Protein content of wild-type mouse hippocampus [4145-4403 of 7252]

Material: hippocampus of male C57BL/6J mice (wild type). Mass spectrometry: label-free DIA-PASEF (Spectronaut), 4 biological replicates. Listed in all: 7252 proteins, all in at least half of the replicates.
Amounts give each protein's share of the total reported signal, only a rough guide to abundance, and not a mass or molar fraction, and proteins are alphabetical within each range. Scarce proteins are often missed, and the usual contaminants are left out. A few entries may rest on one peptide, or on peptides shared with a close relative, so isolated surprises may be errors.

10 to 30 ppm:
Gene	Protein id	Protein name
Aacs	Q9D2R0	Acetoacetyl-CoA synthetase
Abca9	Q8K449	ATP-binding cassette sub-family A member 9
Abcb10	Q9JI39	ATP-binding cassette sub-family B member 10, mitochondrial
Acbd6	Q9D061	Acyl-CoA-binding domain-containing protein 6
Adcyap1r1	P70205	Pituitary adenylate cyclase-activating polypeptide type I receptor
Akap7	Q7TN79	A-kinase anchor protein 7 isoform gamma
Amacr	O09174	Alpha-methylacyl-CoA racemase
Ankhd1	E9PUR0	Ankyrin repeat and KH domain-containing 1
Ankrd29	D3YVV3	Ankyrin repeat domain 29
Ap1s1	P61967	AP-1 complex subunit sigma-1A
Ap3b1	Q9Z1T1	AP-3 complex subunit beta-1
Arb2a	Q3TNH5	Cotranscriptional regulator ARB2A
Arfip1	G5E8V9	Arfaptin-1
Arhgef25	Q9CWR0	Rho guanine nucleotide exchange factor 25
Arhgef26	D3YYY8	Rho guanine nucleotide exchange factor (GEF) 26
Arhgef6	Q8K4I3	Rho guanine nucleotide exchange factor 6
Arl6	O88848	ADP-ribosylation factor-like protein 6
Armcx3	Q8BHS6	Armadillo repeat-containing X-linked protein 3
Arvcf	P98203	Splicing regulator ARVCF
Baz1b	Q9Z277	Tyrosine-protein kinase BAZ1B
Bbs5	Q9CZQ9	BBSome complex member BBS5
Bcap31	Q61335	B-cell receptor-associated protein 31
Bcl11b	Q99PV8	B-cell lymphoma/leukemia 11B
Borcs7	Q9CRC6	BLOC-1-related complex subunit 7
Borcs8	Q9D6Y4	BLOC-1-related complex subunit 8
Brd4	Q9ESU6	Bromodomain-containing protein 4
Camk2n2	Q78WH7	Calcium/calmodulin-dependent protein kinase II inhibitor 2
Castor2	Q8CAB8	Cytosolic arginine sensor for mTORC1 subunit 2
Cav2	Q9WVC3	Caveolin-2
Ccar1	Q8CH18	Cell division cycle and apoptosis regulator protein 1
Ccdc32	Q3UHY7	Isoform of Q8BS39, Coiled-coil domain containing 32
Cd2ap	Q9JLQ0	CD2-associated protein
Cdc42ep4	Q9JM96	Cdc42 effector protein 4
Cdh8	P97291	Cadherin-8
Cdk7	Q03147	Cyclin-dependent kinase 7
Celf1	P28659	CUGBP Elav-like family member 1
Celsr2	Q9R0M0	Cadherin EGF LAG seven-pass G-type receptor 2
Cert1	Q9EQG9	Ceramide transfer protein
Cfap36	Q8C6E0	Cilia- and flagella-associated protein 36
Chat	Q8BQV2	Isoform of Q03059, Choline O-acetyltransferase
Chmp7	Q8R1T1	Charged multivesicular body protein 7
Chn1	Q91V57	N-chimaerin
Chn2	Q3V2R3	Isoform of Q80XD1, Chimaerin
Chst1	Q9EQC0	Carbohydrate sulfotransferase 1
Chtop	Q9CY57	Chromatin target of PRMT1 protein
Cldn12	Q9ET43	Claudin-12
Clec2l	P0C7M9	C-type lectin domain family 2 member L
Cln8	Q9QUK3	Protein CLN8
Cmc2	Q8K199	COX assembly mitochondrial protein 2 homolog
Cnot10	Q8BH15	CCR4-NOT transcription complex subunit 10
Cnot9	Q9JKY0	CCR4-NOT transcription complex subunit 9
Commd6	Q3V4B5	COMM domain-containing protein 6
Commd9	Q8K2Q0	COMM domain-containing protein 9
Cops7b	Q8BV13	COP9 signalosome complex subunit 7b
Copz1	P61924	Coatomer subunit zeta-1
Crybg3	A0A338P6N4	Isoform of Q80W49, Beta/gamma crystallin domain-containing protein 3
Ctsz	Q9WUU7	Cathepsin Z
Cul4b	A2A432	Cullin-4B
Cybc1	Q3TYS2	Cytochrome b-245 chaperone 1
Dap	Q91XC8	Death-associated protein 1
Dcaf11	Q91VU6	DDB1- and CUL4-associated factor 11
Degs1	O09005	Sphingolipid delta(4)-desaturase DES1
Dennd5a	Q6PAL8	DENN domain-containing protein 5A
Dgke	Q9R1C6	Diacylglycerol kinase epsilon
Dhcr7	O88455	7-dehydrocholesterol reductase
Dip2b	B2RQC7	Isoform of Q3UH60, DIP2 disco-interacting protein 2 homolog B (Drosophila)
Dkc1	Q9ESX5	H/ACA ribonucleoprotein complex subunit DKC1
Dpf2	Q61103	Zinc finger protein ubi-d4
Dr1	Q91WV0	Protein Dr1
Dst	S4R1P5	Isoform of Q91ZU6, Dystonin
Dusp15	Q8R4V2	Dual specificity protein phosphatase 15
Ecsit	A0A0R4J174	Isoform of Q9QZH6, Evolutionarily conserved-signaling intermediate in Toll pathway, mitochondrial
Efhd1	Q9D4J1	EF-hand domain-containing protein D1
Eif2b1	Q99LC8	Translation initiation factor eIF2B subunit alpha
Eif2b2	Q99LD9	Translation initiation factor eIF2B subunit beta
Elp4	Q9ER73	Elongator complex protein 4
Elp5	Q99L85	Elongator complex protein 5
Eml5	Q8BQM8	Echinoderm microtubule-associated protein-like 5
Fabp7	P51880	Fatty acid-binding protein, brain
Fads1	Q920L1	Acyl-CoA (8-3)-desaturase
Fam184a	E9PW83	Family with sequence similarity 184, member A
Faxc	Q3UMF9	Failed axon connections homolog
Fbxl18	E9PYR1	F-box and leucine-rich repeat protein 18
Fcho2	Q3UQN2	F-BAR domain only protein 2
Foxj3	Q8BUR3	Forkhead box protein J3
Frg1	P97376	Protein FRG1
Fut8	Q9WTS2	Alpha-(1,6)-fucosyltransferase
Fxr1	Q61584	RNA-binding protein FXR1
Gabrd	P22933	Gamma-aminobutyric acid receptor subunit delta
Gadd45gip1	Q9CR59	Large ribosomal subunit protein mL64
Gfer	P56213	FAD-linked sulfhydryl oxidase ALR
Gjb6	P70689	Gap junction beta-6 protein
Gpc6	Q9R087	Glypican-6
Gpcpd1	Q8C0L9	Glycerophosphocholine phosphodiesterase GPCPD1
Gps2	Q921N8	G protein pathway suppressor 2
H2-D1	P01899	H-2 class I histocompatibility antigen, D-B alpha chain
Hbs1l	Q69ZS7	HBS1-like protein
Hdac5	B7ZDF5	Isoform of Q9Z2V6, Histone deacetylase
Heca	Q3V1N5	Hdc homolog, cell cycle regulator
Herc4	Q6PAV2	Probable E3 ubiquitin-protein ligase HERC4
Hid1	Q8R1F6	Protein HID1
Hip1	Q8VD75	Huntingtin-interacting protein 1
Htatip2	Q9Z2G9	Protein HTATIP2
Iap	P03975	IgE-binding protein
Ighg2b	A0A075B5P3	Isoform of P01867, Immunoglobulin heavy constant gamma 2B
Irf3	P70671	Interferon regulatory factor 3
Isoc2a	P85094	Isochorismatase domain-containing protein 2A
Jak1	B1ASP2	Isoform of P52332, Tyrosine-protein kinase
Jakmip1	D3Z4U5	Isoform of Q8BVL9, Janus kinase and microtubule-interacting protein 1
Jph4	Q80WT0	Junctophilin-4
Kcnip3	Q9QXT8	Calsenilin
Kcnj11	Q61743	ATP-sensitive inward rectifier potassium channel 11
Kcnt1	Q6ZPR4	Potassium channel subfamily T member 1
Larp4b	Q6A0A2	La-related protein 4B
Lars2	Q8VDC0	Probable leucine--tRNA ligase, mitochondrial
Lhpp	Q9D7I5	Phospholysine phosphohistidine inorganic pyrophosphate phosphatase
Lmbrd1	Q8K0B2	Lysosomal cobalamin transport escort protein LMBD1
Lpcat4	Q6NVG1	Lysophospholipid acyltransferase LPCAT4
Lpgat1	E9QL80	Isoform of Q91YX5, Acyl-CoA:lysophosphatidylglycerol acyltransferase 1
Luzp1	Q8R4U7	Leucine zipper protein 1
Mapkapk2	P49138	MAP kinase-activated protein kinase 2
Mark4	Q8CIP4	MAP/microtubule affinity-regulating kinase 4
Matk	P41242	Megakaryocyte-associated tyrosine-protein kinase
Mef2c	Q8CFN5	Myocyte-specific enhancer factor 2C
Memo1	Q91VH6	Protein MEMO1
Micu1	Q8VCX5	Calcium uptake protein 1, mitochondrial
Mindy2	Q6PDI6	Ubiquitin carboxyl-terminal hydrolase MINDY-2
Mpdz	Q8VBX6	Multiple PDZ domain protein
Mrpl2	Q9D773	Large ribosomal subunit protein uL2m
Mrpl3	Q99N95	Large ribosomal subunit protein uL3m
Mrpl50	Q8VDT9	Large ribosomal subunit protein mL50
Mrps18b	Q99N84	Small ribosomal subunit protein mS40
Mrps9	Q9D7N3	Small ribosomal subunit protein uS9m
Msh6	P54276	DNA mismatch repair protein Msh6
Mta2	Q9R190	Metastasis-associated protein MTA2
Mtmr7	Q9Z2C9	Phosphatidylinositol-3-phosphate phosphatase MTMR7
Naa35	Q6PHQ8	N-alpha-acetyltransferase 35, NatC auxiliary subunit
Nat14	Q8BVG8	Probable N-acetyltransferase 14
Ncbp1	Q3UYV9	Nuclear cap-binding protein subunit 1
Nde1	Q9CZA6	Nuclear distribution protein nudE homolog 1
Necab1	Q8BG18	N-terminal EF-hand calcium-binding protein 1
Necap2	Q9D1J1	Adaptin ear-binding coat-associated protein 2
Nenf	Q9CQ45	Neudesin
Nfib	P97863	Nuclear factor 1 B-type
Nrbp1	Q99J45	Nuclear receptor-binding protein
Ogfr	Q99PG2	Opioid growth factor receptor
Osgep	A0A0R4J1Y3	Isoform of Q8BWU5, Probable tRNA N6-adenosine threonylcarbamoyltransferase
Pank4	Q80YV4	4'-phosphopantetheine phosphatase
Parg	G3X8U8	Isoform of O88622, Poly (ADP-ribose) glycohydrolase, isoform CRA_c
Pcdhac2	Q91Y09	Protocadherin alpha C2
Pdlim4	P70271	PDZ and LIM domain protein 4
Pdxdc1	Q99K01	Pyridoxal-dependent decarboxylase domain-containing protein 1
Peak1	Q69Z38	Inactive tyrosine-protein kinase PEAK1
Pex14	Q9R0A0	Peroxisomal membrane protein PEX14
Pgk2	P09041	Phosphoglycerate kinase 2
Pip5k1a	P70182	Phosphatidylinositol 4-phosphate 5-kinase type-1 alpha
Pir	Q9D711	Pirin
Pisd	Q8BSF4	Phosphatidylserine decarboxylase proenzyme, mitochondrial
Pitpnm3	Q3UHE1	Membrane-associated phosphatidylinositol transfer protein 3
Pla2g15	Q8VEB4	Lysosomal phospholipase A and acyltransferase
Plekhg5	Q66T02	Pleckstrin homology domain-containing family G member 5
Plxnc1	Q9QZC2	Plexin-C1
Pmm2	Q9Z2M7	Phosphomannomutase 2
Pofut1	Q91ZW2	GDP-fucose protein O-fucosyltransferase 1
Polb	Q8K409	DNA polymerase beta
Pomgnt2	Q8BW41	Protein O-linked-mannose beta-1,4-N-acetylglucosaminyltransferase 2
Pon2	Q62086	Serum paraoxonase/arylesterase 2
Ppp1r16b	Q8VHQ3	Protein phosphatase 1 regulatory inhibitor subunit 16B
Prkab2	Q6PAM0	5'-AMP-activated protein kinase subunit beta-2
Prkag1	O54950	5'-AMP-activated protein kinase subunit gamma-1
Prph	G5E846	Isoform of P15331, Peripherin
Prr36	E9PV26	Proline-rich 36
Prrc1	Q3UPH1	Protein PRRC1
Prrt3	Q6PE13	Proline-rich transmembrane protein 3
Ptdss2	Q9Z1X2	Phosphatidylserine synthase 2
Ptprt	Q99M80	Receptor-type tyrosine-protein phosphatase T
Qrsl1	Q9CZN8	Glutamyl-tRNA(Gln) amidotransferase subunit A, mitochondrial
Qtrt2	B8ZXI1	Queuine tRNA-ribosyltransferase accessory subunit 2
Rab8a	P55258	Ras-related protein Rab-8A
Rabac1	Q9Z0S9	Prenylated Rab acceptor protein 1
Rabggtb	P53612	Geranylgeranyl transferase type-2 subunit beta
Ranbp6	Q8BIV3	Ran-binding protein 6
Rasa1	E9PYG6	RAS p21 protein activator 1
Rcbtb1	A0A0R4J025	Isoform of Q6NXM2, RCC1 and BTB domain-containing protein 1
Rhot2	Q8JZN7	Mitochondrial Rho GTPase 2
Rmc1	Q8VC42	Regulator of MON1-CCZ1 complex
Rmnd1	Q8CI78	Required for meiotic nuclear division protein 1 homolog
Rmnd5a	Q80YQ8	E3 ubiquitin-protein ligase RMND5A
Rnf126	Q91YL2	E3 ubiquitin-protein ligase RNF126
Rps6ka4	Q9Z2B9	Ribosomal protein S6 kinase alpha-4
Samhd1	Q60710	Deoxynucleoside triphosphate triphosphohydrolase SAMHD1
Sash1	F8VQK5	Isoform of P59808, SAM and SH3 domain-containing protein 1
Sco2	Q8VCL2	Protein SCO2 homolog, mitochondrial
Scyl1	Q9EQC5	N-terminal kinase-like protein
Sdc4	O35988	Syndecan-4
Sema4b	Q62179	Semaphorin-4B
Sephs2	P97364	Selenide, water dikinase 2
Sf3b6	P59708	Splicing factor 3B subunit 6
Sh2d5	Q8JZW5	SH2 domain-containing protein 5
Sin3a	Q60520	Paired amphipathic helix protein Sin3a
Sipa1l2	Q80TE4	Signal-induced proliferation-associated 1-like protein 2
Slc25a19	Q9DAM5	Mitochondrial thiamine pyrophosphate carrier
Slc25a29	Q8BL03	Mitochondrial basic amino acids transporter
Slc2a13	Q3UHK1	Proton myo-inositol cotransporter
Slc31a1	Q8K211	High affinity copper uptake protein 1
Slc35e3	Q6PGC7	Solute carrier family 35 member E3
Slc9a3r2	A0A0R4IZX2	Isoform of Q9JHL1, Na(+)/H(+) exchange regulatory cofactor NHE-RF
Smarca5	Q91ZW3	SWI/SNF-related matrix-associated actin-dependent regulator of chromatin subfamily A member 5
Smarcb1	Q9Z0H3	SWI/SNF-related matrix-associated actin-dependent regulator of chromatin subfamily B member 1
Smarcd2	Q99JR8	SWI/SNF-related matrix-associated actin-dependent regulator of chromatin subfamily D member 2
Snf8	Q9CZ28	Vacuolar-sorting protein SNF8
Snrpf	P62307	Small nuclear ribonucleoprotein F
Sos1	Q62245	Son of sevenless homolog 1
Spry2	Q9QXV8	Protein sprouty homolog 2
Srpra	Q9DBG7	Signal recognition particle receptor subunit alpha
Stard5	Q9EPQ7	StAR-related lipid transfer protein 5
Stau1	A2A5R8	Isoform of Q9Z108, Double-stranded RNA-binding protein Staufen homolog 1
Stk38	Q91VJ4	Serine/threonine-protein kinase 38
Stx4	P70452	Syntaxin-4
Susd2	Q9DBX3	Sushi domain-containing protein 2
Swap70	Q6A028	Switch-associated protein 70
Taok3	Q8BYC6	Serine/threonine-protein kinase TAO3
Tars3	Q8BLY2	Threonine--tRNA ligase 2, cytoplasmic
Tbc1d13	Q8R3D1	TBC1 domain family member 13
Tcea1	P10711	Transcription elongation factor A protein 1
Ten1	Q9D7K2	CST complex subunit TEN1
Tgm2	P21981	Protein-glutamine gamma-glutamyltransferase 2
Timm10b	Q9WV96	Mitochondrial import inner membrane translocase subunit Tim10 B
Tmcc3	Q8R310	Transmembrane and coiled-coil domain protein 3
Tmed4	Q8R1V4	Transmembrane emp24 domain-containing protein 4
Tmem175	Q9CXY1	Endosomal/lysosomal proton channel TMEM175
Tmem245	B1AZA5	Transmembrane protein 245
Tmem263	Q9DAM7	Transmembrane protein 263
Tnip1	Q9WUU8	TNFAIP3-interacting protein 1
Tns1	A0A087WQS0	Isoform of E9Q0S6, Tensin 1
Tpmt	O55060	Thiopurine S-methyltransferase
Trip12	G5E870	E3 ubiquitin-protein ligase TRIP12
Tsc1	Q9EP53	Hamartin
Ttc39b	Q8BYY4	Tetratricopeptide repeat protein 39B
Ttc9	Q3V038	Tetratricopeptide repeat protein 9A
Ttc9c	Q810A3	Tetratricopeptide repeat protein 9C
Ubap2	Q91VX2	Ubiquitin-associated protein 2
Ube2g1	P62254	Ubiquitin-conjugating enzyme E2 G1
Ubp1	Q811S7	Upstream-binding protein 1
Ubr1	O70481	E3 ubiquitin-protein ligase UBR1
Ugt8	Q64676	2-hydroxyacylsphingosine 1-beta-galactosyltransferase
Ulk2	Q9QY01	Serine/threonine-protein kinase ULK2
Uqcc4	Q6RUT7	Ubiquinol-cytochrome c reductase complex assembly factor 4
Usp11	Q99K46	Ubiquitin carboxyl-terminal hydrolase 11
Vps11	Q91W86	Vacuolar protein sorting-associated protein 11 homolog
Vps52	Q8C754	Vacuolar protein sorting-associated protein 52 homolog
Wdr19	Q3UGF1	WD repeat-containing protein 19
Wwc1	Q5SXA9	Protein KIBRA
Xpo4	Q9ESJ0	Exportin-4
Yjefn3	F6W8I0	YjeF N-terminal domain-containing protein 3
Zdhhc17	Q80TN5	Palmitoyltransferase ZDHHC17
Zfand1	Q8BFR6	AN1-type zinc finger protein 1
Zfr2	E9Q5M4	Zinc finger RNA-binding protein 2
Zswim8	Q3UHH1	Zinc finger SWIM domain-containing protein 8